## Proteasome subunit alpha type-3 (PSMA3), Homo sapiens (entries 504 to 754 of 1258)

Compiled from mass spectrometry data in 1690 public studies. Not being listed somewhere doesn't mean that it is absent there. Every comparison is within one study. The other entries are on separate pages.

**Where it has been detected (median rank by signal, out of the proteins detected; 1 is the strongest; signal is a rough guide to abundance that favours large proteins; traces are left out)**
* breast tumor; no. 610 of 3700 (8 studies, middle half 470 to 720)
* ileum; no. 600 of 3500 (1 study)
* CCRF-CEM cells; no. 610 of 3600 (1 study)
* AML cells; no. 770 of 5800 (4 studies, 320 to 980)
* HK-2 cells (Homo sapiens with Severe acute respiratory syndrome coronavirus 2); no. 670 of 4300 (1 study)
* UT-7 cells; no. 780 of 5900 (1 study)
* dentate gyrus; no. 710 of 4900 (1 study)
* intrahepatic cholangiocarcinoma cell lines; no. 520 of 2700 (1 study)
* CHME3 cells; no. 620 of 3800 (1 study)
* ventricular zone; no. 520 of 2600 (1 study)
* BEAS-2B cells; no. 510 of 2500 (3 studies, 380 to 520)
* Huh7 cells (Homo sapiens with MERS coronavirus); no. 840 of 6900 (1 study)
* EGI-1 cells; no. 780 of 5800 (1 study)
* monocytes; no. 550 of 2900 (4 studies, 330 to 710)
* RPE1 cells; no. 560 of 3000 (5 studies, 240 to 910)
* RCC4 cells; no. 810 of 6300 (1 study)
* PC-3 and PC-3M cells; no. 520 of 2600 (1 study)
* oral squamous cell carcinoma tissue; no. 420 of 1700 (1 study)
* H1944 cells; no. 530 of 2700 (1 study)
* skin tumor; no. 830 of 6500 (1 study)
* regulatory T cells; no. 570 of 3100 (1 study)
* sputum; no. 440 of 1800 (3 studies, 310 to 950)
* UMRC-2 cells; no. 510 of 2400 (1 study)
* colon organoids; no. 600 of 3300 (3 studies, 350 to 680)
* midbrain organoids; no. 690 of 4400 (2 studies, 310 to 1100)
* A549 cells (Homo sapiens with Human adenovirus C serotype 5); no. 780 of 5600 (1 study)
* VCaP cells; no. 830 of 6300 (2 studies, 760 to 900)
* HGEK-16 gingival keratinocytes; no. 580 of 3100 (1 study)
* A375R cells; no. 780 of 5600 (1 study)
* spinal cord; no. 300 of 820 (1 study)
* OPM-2 cells; no. 940 of 8100 (1 study)
* Flp-In T-REx 293 cells; no. 950 of 8300 (1 study)
* hTERT RPE-1 cells; no. 880 of 7100 (3 studies, 540 to 1400)
* U2OS cells; no. 740 of 5000 (19 studies, middle half 440 to 910)
* IMR-32 cells; no. 590 of 3200 (1 study)
* LGG275 astrocytoma cells; no. 760 of 5300 (1 study)
* OCI cells; no. 560 of 2900 (1 study)
* substantia nigra; no. 730 of 4800 (3 studies, 620 to 1000)
* bone marrow mesenchymal progenitor cells; no. 620 of 3500 (1 study)
* colorectal tumor; no. 670 of 4000 (5 studies, 440 to 1100)
* MM.1S cells; no. 790 of 5600 (8 studies, middle half 650 to 1200)
* podocytes; no. 550 of 2700 (2 studies, 490 to 600)
* HGEK-16 gingival keratinocytes (Homo sapiens with Aggregatibacter actinomycetemcomitans); no. 610 of 3300 (1 study)
* monocyte-derived macrophages; no. 660 of 3900 (10 studies, middle half 520 to 840)
* coronary artery endothelial cells; no. 670 of 3900 (4 studies, 490 to 810)
* MRC-5 cells; no. 630 of 3500 (3 studies, 530 to 1100)
* 2102Ep cells; no. 600 of 3200 (1 study)
* HMy2.C1R cells; no. 940 of 7700 (1 study)
* monocytes (Homo sapiens with Zika virus); no. 570 of 2800 (1 study)
* conventional CD4+ T cells; no. 580 of 3000 (1 study)
* iPSC-derived neural cells; no. 980 of 8300 (1 study)
* hepatocyte-like cells; no. 620 of 3300 (1 study)
* bone marrow mesenchymal stromal cells; no. 750 of 4800 (2 studies, 520 to 970)
* HFF-1 cells (Homo sapiens with Monkeypox virus); no. 590 of 3000 (1 study)
* fibroblasts; no. 820 of 5700 (6 studies, 340 to 1500)
* striatum; no. 320 of 840 (1 study)
* neutrophils; no. 580 of 2900 (5 studies, 220 to 690)
* low-density neutrophils; no. 620 of 3200 (1 study)
* neural stem cell spheroids; no. 560 of 2600 (1 study)
* HGEK-16 gingival keratinocytes (Homo sapiens with Aggregatibacter aphrophilus with Aggregatibacter actinomycetemcomitans); no. 630 of 3300 (1 study)
* ovarian clear cell carcinoma cells; no. 860 of 6100 (1 study)
* brain microvascular endothelial cells; no. 760 of 4900 (5 studies, 530 to 910)
* kidney organoids; no. 680 of 3800 (2 studies, 660 to 710)
* iPSC-derived cardiomyocytes; no. 750 of 4600 (8 studies, middle half 600 to 810)
* A431/CCKBR cells; no. 650 of 3500 (1 study)
* colorectal cancer organoids; no. 750 of 4600 (4 studies, 210 to 820)
* monocyte-derived dendritic cells; no. 510 of 2100 (1 study)
* HepAD38 cells; no. 730 of 4400 (1 study)
* PL45 cells; no. 550 of 2500 (1 study)
* CD34+ bone marrow cells; no. 710 of 4100 (1 study)
* dermal interstitial fluid; no. 400 of 1300 (1 study)
* THP-1 cells (Homo sapiens with Mycobacterium marinum); no. 610 of 3100 (1 study)
* hepatocyte spheroids; no. 630 of 3200 (3 studies, 630 to 900)
* luminal progenitor cells; no. 850 of 5800 (1 study)
* SF188 cells; no. 590 of 2800 (1 study)
* intestine; no. 540 of 2400 (2 studies, 250 to 840)
* brainstem; no. 710 of 4000 (1 study)
* granulosa cells; no. 710 of 4000 (4 studies, 530 to 1200)
* U-87 MG cells; no. 810 of 5200 (4 studies, 540 to 1400)
* endometrial stromal cells; no. 400 of 1300 (1 study)
* SCC13 cells; no. 750 of 4400 (1 study)
* lateral ganglionic eminence; no. 320 of 770 (1 study)
* myocardium; no. 600 of 2800 (1 study)
* SKM-1 cells; no. 880 of 6000 (1 study)
* CD8+ T cells; no. 550 of 2400 (4 studies, 330 to 750)
* liver spheroids; no. 700 of 3700 (2 studies, 670 to 720)
* endothelial cells; no. 590 of 2700 (2 studies, 390 to 790)
* glioblastoma; no. 670 of 3400 (8 studies, middle half 600 to 890)
* giant cell tumor of bone cells; no. 960 of 7000 (1 study)
* SiHa cells; no. 430 of 1400 (1 study)
* osteosarcoma cells; no. 960 of 7100 (1 study)
* RH36 cells; no. 750 of 4300 (1 study)
* peripheral blood AML blasts; no. 850 of 5500 (1 study)
* BJ fibroblasts; no. 570 of 2500 (1 study)
* Huh1 cells; no. 880 of 5900 (2 studies, 550 to 1200)
* alveolar type 2 epithelial cells; no. 590 of 2600 (1 study)
* BeWo b30 cells; no. 730 of 4000 (1 study)
* NT2-D1 cells; no. 800 of 4800 (1 study)
* EBC-1 cells; no. 820 of 5000 (2 studies, 560 to 1100)
* skin fibroblasts; no. 730 of 3900 (10 studies, middle half 480 to 1200)
* CHLA-266 cells; no. 610 of 2700 (1 study)
* skeletal muscle organoids; no. 350 of 920 (1 study)
* RT-112 cells; no. 590 of 2600 (2 studies, 270 to 910)
* wound fluid; no. 320 of 750 (1 study)
* HPAC cells; no. 570 of 2400 (3 studies, 470 to 890)
* HCC827 cells; no. 780 of 4500 (2 studies, 670 to 890)
* PANC-1 and stellate cell co-culture; no. 550 of 2200 (1 study)
* tumor; no. 920 of 6200 (1 study)
* organotypic epidermis; no. 960 of 6700 (1 study)
* ARPE-19 cells; no. 950 of 6600 (2 studies, 480 to 1400)
* epidermis; no. 500 of 1900 (5 studies, 310 to 860)
* bronchial epithelial cells; no. 710 of 3700 (3 studies, 380 to 750)
* tubulointerstitium; no. 420 of 1300 (1 study)
* patient-derived glioblastoma cells; no. 750 of 4100 (1 study)
* right atrium; no. 850 of 5200 (2 studies, 770 to 940)
* glioma stem cells; no. 990 of 7000 (3 studies, 230 to 1100)
* Caki-1 cells; no. 550 of 2200 (3 studies, 540 to 600)
* visceral adipose tissue; no. 560 of 2300 (3 studies, 370 to 850)
* WM-266-4 cells; no. 590 of 2500 (1 study)
* skeletal muscle fibers; no. 550 of 2200 (7 studies, 290 to 680)
* colon; no. 780 of 4300 (9 studies, middle half 680 to 860)
* MCF10A cells; no. 700 of 3400 (11 studies, middle half 530 to 770)
* subplate; no. 340 of 830 (1 study)
* iPSC-derived cardioids; no. 810 of 4600 (1 study)
* esophageal epithelium; no. 600 of 2500 (1 study)
* temporal artery; no. 770 of 4200 (1 study)
* aortic smooth muscle cells; no. 870 of 5300 (1 study)
* retina; no. 770 of 4100 (2 studies, 630 to 900)
* thoracic aorta; no. 990 of 6800 (1 study)
* trophoblast stem cells; no. 860 of 5200 (2 studies, 650 to 1100)
* blastocyst; no. 910 of 5800 (1 study)
* colon submucosa/wall; no. 660 of 3000 (1 study)
* primary hepatocytes; no. 840 of 4900 (3 studies, 620 to 860)
* HFFF2 cells (Homo sapiens with Human betaherpesvirus 5); no. 990 of 6800 (1 study)
* fibroblasts (Homo sapiens with Murine respirovirus); no. 1000 of 7300 (1 study)
* ECRF24 cells; no. 700 of 3300 (1 study)
* intestinal organoid monolayers (Homo sapiens with microbial community); no. 970 of 6300 (1 study)
* 92-1 cells; no. 660 of 2900 (1 study)
* kidney; no. 660 of 3000 (9 studies, middle half 560 to 920)
* epidermal keratinocytes; no. 660 of 2900 (3 studies, 550 to 730)
* adipose-derived stem cells; no. 680 of 3100 (1 study)
* iPS cells; no. 710 of 3400 (5 studies, 400 to 980)
* thyroid gland; no. 770 of 4000 (3 studies, 300 to 830)
* cortical plate; no. 620 of 2600 (1 study)
* tumor-associated macrophages; no. 840 of 4700 (2 studies, 770 to 900)
* cardiac organoids; no. 890 of 5200 (2 studies, 750 to 1000)
* gingival epithelial cells; no. 420 of 1100 (1 study)
* medial ganglionic eminence; no. 340 of 760 (1 study)
* C-28/I2 cells; no. 760 of 3800 (1 study)
* pancreatic tumor epithelium; no. 700 of 3200 (1 study)
* lens; no. 370 of 880 (2 studies, 320 to 420)
* HFFF-TERT fibroblasts (Homo sapiens with Human betaherpesvirus 5); no. 1000 of 7000 (2 studies, 850 to 1200)
* transplanted colon organoids; no. 850 of 4700 (1 study)
* cardiac fibroblasts; no. 700 of 3200 (2 studies)
* internal thoracic artery endothelial cells; no. 680 of 3000 (1 study)
* OV231 cells; no. 1100 of 7200 (1 study)
* bile; no. 560 of 2000 (2 studies, 360 to 760)
* dermis; no. 620 of 2500 (2 studies, 370 to 880)
* tear fluid and conjunctival cells; no. 410 of 1100 (1 study)
* testicular peritubular cells; no. 630 of 2600 (2 studies, 620 to 640)
* liver microtissues; no. 450 of 1300 (1 study)
* CA1 region of hippocampus; no. 910 of 5300 (1 study)
* C3A cells; no. 740 of 3400 (1 study)
* MSTO-211H spheroids; no. 240 of 360 (1 study)
* blood; no. 390 of 950 (3 studies, 300 to 660)
* acute myeloid leukemia cells; no. 830 of 4300 (1 study)
* 786-O cells; no. 550 of 1900 (2 studies, 530 to 570)
* perirhinal cortex; no. 890 of 4900 (1 study)
* brown adipocytes; no. 700 of 3100 (1 study)
* Huh7 cells (Homo sapiens with Poliovirus); no. 540 of 1800 (1 study)
* dermal microvascular endothelial cells; no. 1000 of 6700 (2 studies, 500 to 1600)
* drain fluid; no. 490 of 1500 (1 study)
* follicular fluid; no. 400 of 980 (1 study)
* skin dermal-epidermal junction; no. 390 of 920 (1 study)
* soleus muscle; no. 880 of 4700 (2 studies, 640 to 1100)
* tonsil; no. 770 of 3600 (2 studies, 640 to 900)
* left ventricle; no. 910 of 5000 (5 studies, 640 to 1500)
* ACH-3P cells; no. 660 of 2600 (1 study)
* CuFi-5 cells; no. 780 of 3700 (1 study)
* HSC-6 cells; no. 740 of 3200 (1 study)
* adipocytes; no. 790 of 3700 (2 studies, 640 to 950)
* lung; no. 720 of 3100 (11 studies, middle half 550 to 930)
* AC16 cells (Homo sapiens with Severe acute respiratory syndrome coronavirus 2); no. 860 of 4400 (1 study)
* HepaRG cells; no. 610 of 2200 (3 studies, 560 to 620)
* intestinal epithelial cell monolayers; no. 970 of 5500 (1 study)
* UPMM2 cells; no. 710 of 3000 (1 study)
* melanoma tumor; no. 680 of 2700 (1 study)
* sonicate fluid; no. 570 of 1900 (2 studies, 330 to 800)
* TIG-3 cells; no. 1100 of 6700 (1 study)
* cortical neurons; no. 610 of 2200 (1 study)
* MDA-MB-436 cells; no. 540 of 1600 (1 study)
* Huh7 cells (Homo sapiens with Zika virus); no. 570 of 1800 (1 study)
* small intestine epithelium; no. 400 of 890 (1 study)
* renal proximal tubular epithelial cells (Homo sapiens with BK polyomavirus); no. 1200 of 7500 (1 study)
* Hs 578T cells; no. 1000 of 5600 (2 studies, 440 to 1600)
* SCC-25 cells; no. 770 of 3300 (1 study)
* muscle-tendon tissue; no. 740 of 3000 (1 study)
* placenta barrier model; no. 1100 of 7000 (1 study)
* osteoblasts; no. 1100 of 7100 (1 study)
* bone marrow stromal stem cells; no. 820 of 3700 (1 study)
* kidney cortex; no. 760 of 3100 (3 studies, 530 to 770)
* ML-2 cells; no. 1000 of 5800 (1 study)
* QH cells; no. 810 of 3500 (1 study)
* foreskin fibroblasts; no. 750 of 3000 (3 studies, 550 to 1200)
* OMM2.5 cells; no. 790 of 3400 (1 study)
* H292 cells; no. 560 of 1700 (1 study)
* lung airway cells; no. 530 of 1500 (1 study)
* WPMY-1 cells; no. 760 of 3100 (1 study)
* iPSC-derived midbrain progenitor cells; no. 1100 of 6700 (1 study)
* skin; no. 680 of 2400 (12 studies, middle half 430 to 960)
* pancreatic islets; no. 940 of 4700 (3 studies, 560 to 1100)
* UPMM3 cells; no. 790 of 3200 (1 study)
* ovary; no. 830 of 3600 (2 studies, 800 to 870)
* colorectal adenoma; no. 1000 of 5200 (2 studies, 580 to 1400)
* BPH1 cells; no. 550 of 1600 (1 study)
* MKN cells; no. 660 of 2200 (1 study)
* HFFF2 cells; no. 1100 of 6700 (1 study)
* pancreatic ductal adenocarcinoma cells; no. 530 of 1400 (1 study)
* iPSC-derived skeletal muscle cells; no. 480 of 1200 (1 study)
* SK-MEL-239 cells; no. 960 of 4700 (1 study)
* retinal pigment epithelium; no. 1200 of 7100 (1 study)
* 1BR3-hTERT cells; no. 1200 of 7400 (1 study)
* MO3.13 cells; no. 600 of 1800 (4 studies, 510 to 860)
* SK-OV-3 cells; no. 880 of 3900 (5 studies, 240 to 1100)
* AMO-1 cells; no. 890 of 3900 (2 studies, 820 to 950)
* 3D intestinal model (Homo sapiens with Entamoeba histolytica); no. 500 of 1200 (1 study)
* exocrine pancreas parenchyma; no. 710 of 2500 (1 study)
* renal proximal tubular epithelial cells; no. 1200 of 7500 (1 study)
* nasal mucosa; no. 710 of 2400 (2 studies, 500 to 920)
* bronchoalveolar lavage fluid; no. 630 of 1900 (4 studies, 390 to 890)
* frontal lobe; no. 790 of 3000 (1 study)
* synovial fibroblasts; no. 680 of 2200 (3 studies, 240 to 970)
* prostate tumor xenograft; no. 570 of 1500 (1 study)
* HCT-15 cells; no. 1100 of 5900 (2 studies, 380 to 1900)
* skeletal muscle; no. 680 of 2100 (17 studies, middle half 630 to 750)
* 3D intestinal model; no. 480 of 1100 (1 study)
* air-liquid interface bronchial epithelial cultures (Homo sapiens with Rhinovirus C); no. 650 of 1900 (1 study)
* H1975 cells; no. 820 of 3000 (1 study)
* iPSC-derived endothelial cells; no. 1200 of 6700 (1 study)
* pancreas; no. 760 of 2600 (7 studies, 130 to 1300)
* kidney tubules; no. 1000 of 5000 (1 study)
* occipital artery; no. 970 of 4200 (1 study)
* KMS-34 cells; no. 1000 of 4700 (1 study)
* trophectoderm stem cells; no. 820 of 3000 (1 study)
* KM12 cells; no. 1100 of 5500 (2 studies, 640 to 1600)
* testis; no. 930 of 3900 (2 studies, 570 to 1300)
* skeletal muscle myotubes; no. 880 of 3400 (2 studies, 380 to 1400)
* PEO1 cells; no. 1200 of 6300 (1 study)
* urothelial cells; no. 1300 of 7500 (1 study)
* entorhinal cortex; no. 1000 of 4800 (1 study)
* NUGC cells; no. 720 of 2200 (1 study)